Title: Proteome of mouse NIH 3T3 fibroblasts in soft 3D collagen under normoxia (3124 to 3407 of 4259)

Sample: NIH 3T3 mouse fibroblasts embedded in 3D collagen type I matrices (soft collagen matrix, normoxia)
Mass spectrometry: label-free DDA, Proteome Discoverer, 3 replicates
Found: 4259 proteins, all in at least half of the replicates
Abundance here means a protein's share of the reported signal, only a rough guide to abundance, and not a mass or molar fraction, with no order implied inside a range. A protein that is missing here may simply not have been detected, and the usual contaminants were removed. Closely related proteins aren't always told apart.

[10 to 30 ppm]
Acsl3 (Fatty acid CoA ligase Acsl3)
Alg2 (Alpha-1,3/1,6-mannosyltransferase ALG2)
Apmap (Adipocyte plasma membrane-associated protein)
Carnmt1 (Carnosine N-methyltransferase)
Cda (Cytidine deaminase)
Cds2 (Phosphatidate cytidylyltransferase 2)
Cers6 (Ceramide synthase 6)
Cfap20 (Cilia- and flagella-associated protein 20)
Cggbp1 (CGG triplet repeat-binding protein 1)
Cmtm3 (CKLF-like MARVEL transmembrane domain-containing protein 3)
Cog1 (Conserved oligomeric Golgi complex subunit 1)
Cstf2 (Cleavage stimulation factor subunit 2)
Ctr9 (RNA polymerase-associated protein CTR9 homolog)
Cwc27 (Spliceosome-associated protein CWC27 homolog)
Dcun1d1 (DCN1-like protein 1)
Ddx52 (Probable ATP-dependent RNA helicase DDX52)
Des (Desmin)
Dhrs7 (Dehydrogenase/reductase SDR family member 7)
Dnase2 (Deoxyribonuclease-2-alpha)
Enoph1 (Enolase-phosphatase E1)
Erg28 (Ergosterol biosynthetic protein 28 homolog)
Exoc8 (Exocyst complex component 8)
Exosc10 (Exosome complex component 10)
Exosc2 (Exosome complex component RRP4)
Fam20b (Glycosaminoglycan xylosylkinase)
Fmod (Fibromodulin)
Fnbp4 (Formin-binding protein 4)
Gatad2a (Transcriptional repressor p66 alpha)
Gclc (Glutamate--cysteine ligase catalytic subunit)
Ggct (Gamma-glutamylcyclotransferase)
Gltp (Glycolipid transfer protein)
Gnai3 (Guanine nucleotide-binding protein G(i) subunit alpha-3)
Gpatch11 (G patch domain-containing protein 11)
H2-L (H-2 class I histocompatibility antigen, L-D alpha chain)
Ints3 (Integrator complex subunit 3)
Isg20l2 (Interferon-stimulated 20 kDa exonuclease-like 2)
Jagn1 (Protein jagunal homolog 1)
Jpt1 (Jupiter microtubule associated homolog 1)
Junb (Transcription factor JunB)
Jund (Transcription factor JunD)
Kctd10 (BTB/POZ domain-containing adapter for CUL3-mediated RhoA degradation protein 3)
Kif21a (Kinesin-like protein KIF21A)
Lrrfip2 (Leucine-rich repeat flightless-interacting protein 2)
Lyplal1 (Lysophospholipase-like protein 1)
Lyz1 (Lysozyme C-1)
Maip1 (m-AAA protease-interacting protein 1, mitochondrial)
Man2c1 (Alpha-mannosidase 2C1)
Mapre3 (Microtubule-associated protein RP/EB family member 3)
Mlf2 (Myeloid leukemia factor 2)
Mrpl14 (Large ribosomal subunit protein uL14m)
Mrpl20 (Large ribosomal subunit protein bL20m)
Mrps17 (Small ribosomal subunit protein uS17m)
Mrps21 (Small ribosomal subunit protein bS21m)
Mrps24 (Small ribosomal subunit protein uS3m)
Mtor (Serine/threonine-protein kinase mTOR)
Myd88 (Myeloid differentiation primary response protein MyD88)
Myo18a (Unconventional myosin-XVIIIa)
Ndufa2 (NADH dehydrogenase [ubiquinone] 1 alpha subcomplex subunit 2)
Nisch (Nischarin)
Nmd3 (60S ribosomal export protein NMD3)
Nol11 (Nucleolar protein 11)
Nrf1 (Nuclear respiratory factor 1)
Odr4 (Protein odr-4 homolog)
Parp4 (Protein mono-ADP-ribosyltransferase PARP4)
Parvb (Beta-parvin)
Pcolce (Procollagen C-endopeptidase enhancer 1)
Pde6d (Retinal rod rhodopsin-sensitive cGMP 3',5'-cyclic phosphodiesterase subunit delta)
Pex11b (Peroxisomal membrane protein 11B)
Phldb2 (Pleckstrin homology-like domain family B member 2)
Pkn2 (Serine/threonine-protein kinase N2)
Pold1 (DNA polymerase delta catalytic subunit)
Ppp2r1b (Serine/threonine-protein phosphatase 2A 65 kDa regulatory subunit A beta isoform)
Ppp2r5e (Serine/threonine-protein phosphatase 2A 56 kDa regulatory subunit epsilon isoform)
Prepl (Prolyl endopeptidase-like)
Prim1 (DNA primase small subunit)
Pus10 (tRNA pseudouridine synthase Pus10)
Qtrt2 (Queuine tRNA-ribosyltransferase accessory subunit 2)
Rab3c (Ras-related protein Rab-3C)
Rabac1 (Prenylated Rab acceptor protein 1)
Rad23a (UV excision repair protein RAD23 homolog A)
Rbm7 (RNA-binding protein 7)
Rbms1 (RNA-binding motif, single-stranded-interacting protein 1)
Rdh14 (Retinol dehydrogenase 14)
Rras2 (Ras-related protein R-Ras2)
Senp3 (Sentrin-specific protease 3)
Senp7 (Sentrin-specific protease 7)
Serf2 (Small EDRK-rich factor 2)
Sf3b5 (Splicing factor 3B subunit 5)
Sh3pxd2a (SH3 and PX domain-containing protein 2A)
Slc25a30 (Kidney mitochondrial carrier protein 1)
Slc33a1 (Acetyl-coenzyme A transporter 1)
Slc38a2 (Sodium-coupled neutral amino acid symporter 2)
Slx9 (Ribosome biogenesis protein SLX9 homolog)
Snx30 (Sorting nexin-30)
Sorbs3 (Vinexin)
Sptlc2 (Serine palmitoyltransferase 2)
Ssu72 (RNA polymerase II subunit A C-terminal domain phosphatase SSU72)
Stim1 (Stromal interaction molecule 1)
Stom (Stomatin)
Stx17 (Syntaxin-17)
Timm29 (Mitochondrial import inner membrane translocase subunit Tim29)
Tmem160 (Transmembrane protein 160)
Tmem167a (Protein kish-A)
Tmem87a (Transmembrane protein 87A)
Trappc11 (Trafficking protein particle complex subunit 11)
Trappc5 (Trafficking protein particle complex subunit 5)
Trappc6b (Trafficking protein particle complex subunit 6B)
Trmt2a (tRNA (uracil-5-)-methyltransferase homolog A)
Tut1 (Speckle targeted PIP5K1A-regulated poly(A) polymerase)
Ubap2 (Ubiquitin-associated protein 2)
Ube2d2 (Ubiquitin-conjugating enzyme E2 D2)
Unc119b (Protein unc-119 homolog B)
Uqcc1 (Ubiquinol-cytochrome c reductase complex assembly factor 1)
Wdr11 (WD repeat-containing protein 11)
Wipi2 (WD repeat domain phosphoinositide-interacting protein 2)
Yes1 (Tyrosine-protein kinase Yes)
Yy1 (Transcriptional repressor protein YY1)
Zfp36l2 (mRNA decay activator protein ZFP36L2)
Zmat2 (Zinc finger matrin-type protein 2)

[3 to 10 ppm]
Abcb7 (Iron-sulfur clusters transporter ABCB7, mitochondrial)
Abcb8 (Mitochondrial potassium channel ATP-binding subunit)
Abhd1 (Protein ABHD1)
Abraxas2 (BRISC complex subunit Abraxas 2)
Acot2 (Acyl-coenzyme A thioesterase 2, mitochondrial)
Acy1 (Aminoacylase-1)
Agap3 (Arf-GAP with GTPase, ANK repeat and PH domain-containing protein 3)
Ago1 (Protein argonaute-1)
Ahctf1 (Protein ELYS)
Alkbh5 (RNA demethylase ALKBH5)
Ampd3 (AMP deaminase 3)
Angptl2 (Angiopoietin-related protein 2)
Appl1 (DCC-interacting protein 13-alpha)
Aqp1 (Aquaporin-1)
Arf2 (ADP-ribosylation factor 2)
Arhgef40 (Rho guanine nucleotide exchange factor 40)
Arl6 (ADP-ribosylation factor-like protein 6)
Atpaf1 (ATP synthase mitochondrial F1 complex assembly factor 1)
Babam2 (BRISC and BRCA1-A complex member 2)
Bacc1 (BPTF-associated chromatin complex component 1)
Bid (BH3-interacting domain death agonist)
Camlg (Guided entry of tail-anchored proteins factor CAMLG)
Card19 (Caspase recruitment domain-containing protein 19)
Cdc42ep1 (Cdc42 effector protein 1)
Cebpzos (Protein CEBPZOS)
Cenpv (Centromere protein V)
Champ1 (Chromosome alignment-maintaining phosphoprotein 1)
Chchd1 (Small ribosomal subunit protein mS37)
Ckap2 (Cytoskeleton-associated protein 2)
Cmtm4 (CKLF-like MARVEL transmembrane domain-containing protein 4)
Cog5 (Conserved oligomeric Golgi complex subunit 5)
Commd8 (COMM domain-containing protein 8)
Cox7c (Cytochrome c oxidase subunit 7C, mitochondrial)
Crat (Carnitine O-acetyltransferase)
Crnkl1 (Crooked neck-like protein 1)
Ctc1 (CST complex subunit CTC1)
D2hgdh (D-2-hydroxyglutarate dehydrogenase, mitochondrial)
Dbr1 (Lariat debranching enzyme)
Dbt (Lipoamide acyltransferase component of branched-chain alpha-keto acid dehydrogenase complex, mitochondrial)
Dctn6 (Dynactin subunit 6)
Ddhd2 (Triacylglycerol hydrolase DDHD2)
Ddx10 (Probable ATP-dependent RNA helicase DDX10)
Dennd10 (DENN domain-containing protein 10)
Dguok (Deoxyguanosine kinase, mitochondrial)
Dmd (Dystrophin)
Dnajc21 (DnaJ homolog subfamily C member 21)
Dock11 (Dedicator of cytokinesis protein 11)
Eefsec (Selenocysteine-specific elongation factor)
Eif4g3 (Eukaryotic translation initiation factor 4 gamma 3)
Eml3 (Echinoderm microtubule-associated protein-like 3)
Endod1 (Endonuclease domain-containing 1 protein)
Erlec1 (Endoplasmic reticulum lectin 1)
Exosc1 (Exosome complex component CSL4)
Exosc6 (Exosome complex component MTR3)
Exosc8 (Exosome complex component RRP43)
Fcf1 (rRNA-processing protein FCF1 homolog)
Fhod1 (FH1/FH2 domain-containing protein 1)
Fn3krp (Ketosamine-3-kinase)
Gfm2 (Ribosome-releasing factor 2, mitochondrial)
Gigyf2 (GRB10-interacting GYF protein 2)
Gna13 (Guanine nucleotide-binding protein subunit alpha-13)
Gnaq (Guanine nucleotide-binding protein G(q) subunit alpha)
Golph3 (Golgi phosphoprotein 3)
Gpd1l (Glycerol-3-phosphate dehydrogenase 1-like protein)
Gsk3b (Glycogen synthase kinase-3 beta)
Hint2 (Adenosine 5'-monophosphoramidase HINT2)
Hsdl1 (Inactive hydroxysteroid dehydrogenase-like protein 1)
Hspg2 (Basement membrane-specific heparan sulfate proteoglycan core protein)
Hyi (Putative hydroxypyruvate isomerase)
Imp3 (U3 small nucleolar ribonucleoprotein protein IMP3)
Impdh1 (Inosine-5'-monophosphate dehydrogenase 1)
Itsn2 (Intersectin-2)
Lgals9 (Galectin-9)
Lsm14b (Protein LSM14 homolog B)
Mccc1 (Methylcrotonoyl-CoA carboxylase subunit alpha, mitochondrial)
Med12 (Mediator of RNA polymerase II transcription subunit 12)
Med18 (Mediator of RNA polymerase II transcription subunit 18)
Mia2 (Melanoma inhibitory activity protein 2)
Mnt (Max-binding protein MNT)
Mpi (Mannose-6-phosphate isomerase)
Mrpl18 (Large ribosomal subunit protein uL18m)
Mrpl58 (Large ribosomal subunit protein mL62)
Mrps18b (Small ribosomal subunit protein mS40)
Msra (Mitochondrial peptide methionine sulfoxide reductase)
Msrb3 (Methionine-R-sulfoxide reductase B3, mitochondrial)
Mta3 (Metastasis-associated protein MTA3)
Mtpap (Poly(A) RNA polymerase, mitochondrial)
Mtres1 (Mitochondrial transcription rescue factor 1)
Ndufa10 (NADH dehydrogenase [ubiquinone] 1 alpha subcomplex subunit 10, mitochondrial)
Ndufaf1 (Complex I intermediate-associated protein 30, mitochondrial)
Ndufs3 (NADH dehydrogenase [ubiquinone] iron-sulfur protein 3, mitochondrial)
Necap1 (Adaptin ear-binding coat-associated protein 1)
Nelfb (Negative elongation factor B)
Nmi (N-myc-interactor)
Nr2f2 (COUP transcription factor 2)
Nrm (Nurim)
Nt5c3a (Cytosolic 5'-nucleotidase 3A)
Nudt4 (Diphosphoinositol polyphosphate phosphohydrolase 2)
Obsl1 (Obscurin-like protein 1)
Osbpl1a (Oxysterol-binding protein-related protein 1)
Pawr (PRKC apoptosis WT1 regulator protein)
Pbk (Lymphokine-activated killer T-cell-originated protein kinase)
Peak1 (Inactive tyrosine-protein kinase PEAK1)
Pfkp (ATP-dependent 6-phosphofructokinase, platelet type)
Pgpep1 (Pyroglutamyl-peptidase 1)
Phf14 (PHD finger protein 14)
Pisd (Phosphatidylserine decarboxylase proenzyme, mitochondrial)
Pkn1 (Serine/threonine-protein kinase N1)
Plpp1 (Phospholipid phosphatase 1)
Plpp3 (Phospholipid phosphatase 3)
Ppig (Peptidyl-prolyl cis-trans isomerase G)
Ppp1r10 (Serine/threonine-protein phosphatase 1 regulatory subunit 10)
Prim2 (DNA primase large subunit)
Pum1 (Pumilio homolog 1)
Pxdn (Peroxidasin homolog)
Q8C3W1 (Uncharacterized protein C1orf198 homolog)
Q9CYI0 (Protein Njmu-R1)
Qrich1 (Transcriptional regulator QRICH1)
Ramac (RNA guanine-N7 methyltransferase activating subunit)
Recql (ATP-dependent DNA helicase Q1)
Rnf13 (E3 ubiquitin-protein ligase RNF13)
Rpp25l (Ribonuclease P protein subunit p25-like protein)
Rptor (Regulatory-associated protein of mTOR)
Rsrc2 (Arginine/serine-rich coiled-coil protein 2)
Rtn1 (Reticulon-1)
Sars2 (Serine--tRNA ligase, mitochondrial)
Scaf4 (SR-related and CTD-associated factor 4)
Sco1 (Protein SCO1 homolog, mitochondrial)
Serpina3f (Serine protease inhibitor A3F)
Sh3bp1 (SH3 domain-binding protein 1)
Sipa1l1 (Signal-induced proliferation-associated 1-like protein 1)
Slc25a17 (Peroxisomal membrane protein PMP34)
Slc35b2 (Adenosine 3'-phospho 5'-phosphosulfate transporter 1)
Slc44a1 (Choline transporter-like protein 1)
Smad3 (Mothers against decapentaplegic homolog 3)
Snap23 (Synaptosomal-associated protein 23)
Snrnp27 (U4/U6.U5 small nuclear ribonucleoprotein 27 kDa protein)
Snx8 (Sorting nexin-8)
Stambp (STAM-binding protein)
Tbc1d17 (TBC1 domain family member 17)
Tbc1d9b (TBC1 domain family member 9B)
Tm9sf1 (Transmembrane 9 superfamily member 1)
Tm9sf2 (Transmembrane 9 superfamily member 2)
Tmem168 (Transmembrane protein 168)
Tmem30a (Cell cycle control protein 50A)
Tmem63a (Mechanosensitive cation channel TMEM63A)
Toe1 (Target of EGR1 protein 1)
Tonsl (Tonsoku-like protein)
Tram1 (Translocating chain-associated membrane protein 1)
Trim56 (E3 ubiquitin-protein ligase TRIM56)
Trmt6 (tRNA (adenine(58)-N(1))-methyltransferase non-catalytic subunit TRM6)
Ttc33 (Tetratricopeptide repeat protein 33)
Vps18 (Vacuolar protein sorting-associated protein 18 homolog)
Vps4a (Vacuolar protein sorting-associated protein 4A)
Wars2 (Tryptophan--tRNA ligase, mitochondrial)
Washc3 (WASH complex subunit 3)
Wdr6 (tRNA (34-2'-O)-methyltransferase regulator WDR6)
Wrnip1 (ATPase WRNIP1)
Yipf4 (Protein YIPF4)
Zc2hc1a (Zinc finger C2HC domain-containing protein 1A)
Zcchc8 (Zinc finger CCHC domain-containing protein 8)
Znf512 (Zinc finger protein 512)
Znf593 (Zinc finger protein 593)
Znf622 (Cytoplasmic 60S subunit biogenesis factor ZNF622)
Znf787 (Zinc finger protein 787)